Mus musculus Gabrb1 – Gamma-aminobutyric acid receptor subunit beta-1

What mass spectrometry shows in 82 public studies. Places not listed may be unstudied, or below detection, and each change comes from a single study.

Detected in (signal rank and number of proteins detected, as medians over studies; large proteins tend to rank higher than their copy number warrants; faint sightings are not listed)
• hippocampus: rank 1900 of 4800 (29 studies, middle half 1600 to 2500)
• nucleus accumbens: rank 2100 of 5400 (1 study)
• cerebral cortex: rank 2300 of 5800 (8 studies, middle half 2000 to 2700)
• hypothalamus: rank 2500 of 6300 (5 studies, 940 to 3300)
• brain: rank 2800 of 6000 (20 studies, middle half 1800 to 3500)
• corpus callosum: rank 2700 of 5100 (2 studies, 2300 to 3000)
• hippocampal CA pyramidal cell layer: rank 2400 of 3800 (1 study)
• cortex: rank 3100 of 5400 (2 studies, 2600 to 3500)
• astrocytes: rank 3100 of 5500 (1 study)
• striatum: rank 3600 of 7200 (4 studies, 2600 to 4400)
• cortical neurons: rank 3900 of 8600 (1 study)
• frontal cortex: rank 3200 of 5400 (2 studies, 2500 to 3800)
• prefrontal cortex: rank 3500 of 6300 (2 studies, 3100 to 3900)
• thalamus: rank 4400 of 8800 (1 study)
• hippocampal neurons: rank 4500 of 8000 (1 study)
• cerebellum: rank 4300 of 6900 (1 study)
• primary neurons: rank 5900 of 9200 (1 study)

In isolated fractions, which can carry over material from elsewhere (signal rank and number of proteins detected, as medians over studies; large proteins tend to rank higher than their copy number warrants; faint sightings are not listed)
• cerebral cortex, synaptosomes: rank 1000 of 8100 (1 study)
• hippocampus, synaptosomes: rank 970 of 5000 (3 studies, 660 to 1200)
• cerebral cortex, cytosol: rank 2100 of 8200 (1 study)
• cerebral cortex, synaptoneurosomes: rank 2600 of 8600 (1 study)

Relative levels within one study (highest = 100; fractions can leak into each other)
• hippocampus 100, cerebral cortex 91, cerebellum 30
• brain 100, liver 16, kidney 12
• brain 100
• hippocampus 100, frontal cortex 76, tectum 67, septum 58, down to cerebellum 33

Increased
• brain of C57BL/6J mice | 4 weeks vs 1 week of age | 1.9× (n=9)
• organotypic hippocampal slice cultures from C57BL/6 mouse pups | Sindbis-eGFP vector (72 h) vs PBS injection | 1.7× (n=6)

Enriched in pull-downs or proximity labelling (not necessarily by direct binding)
• streptavidin pull-downs from brainstem of adult mice | TH-Cre;Rosa26-TurboID biotinylated-protein pull-down vs wild-type without TurboID | 2.4× (n=3)
• biotinylated proteins captured from hippocampal CA1 pyramidal neurons of mice | PSD95 intrabody-TurboID vs control TurboID, wild-type mice, 6 months | 2.7× (n=4)
• immunoprecipitates from mouse hippocampus extract | anti-α1 IP vs anti-Gria2/3 control IP | 240× (n=4)
• immunoprecipitates from mouse hippocampus extract | anti-α5 IP vs anti-Gria2/3 control IP | 62× (n=4)
• immunoprecipitates from mouse hippocampus extract | anti-Neuroligin 2 IP vs anti-Gria2/3 control IP | 22× (n=4)
• immunoprecipitates from mouse olfactory bulb extract | anti-α1 IP vs anti-Gria2/3 control IP | 150× (n=4)
• immunoprecipitates from mouse olfactory bulb extract | anti-α5 IP vs anti-Gria2/3 control IP | 5.4× (n=4)
• immunoprecipitates from mouse olfactory bulb extract | anti-Neuroligin 2 IP vs anti-Gria2/3 control IP | 22× (n=4)
• streptavidin pull-downs from ventral midbrain of adult mice with APEX2 expressed in dopaminergic neurons | APEX2 labeling vs APEX2-negative control | quantified only in VM APEX2 (n=4)

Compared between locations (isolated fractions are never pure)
• Mus musculus | cerebellum vs frontal cortex | 2.3× lower (n=8)
• Mus musculus | kidney vs brain | 8.6× lower (n=2)
• Mus musculus | kidney vs brain | 8.3× lower (n=2)
• Mus musculus | liver vs brain | 8.1× lower (n=2)
• Mus musculus | liver vs brain | 6.3× lower (n=2)

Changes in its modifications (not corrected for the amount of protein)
• S347 phosphorylation (P50571): hippocampus of adult male C57BL/6N mice | pilocarpine-induced status epilepticus vs mock treatment, both 4 h after, diazepam given to both | 3.3× higher (n=4)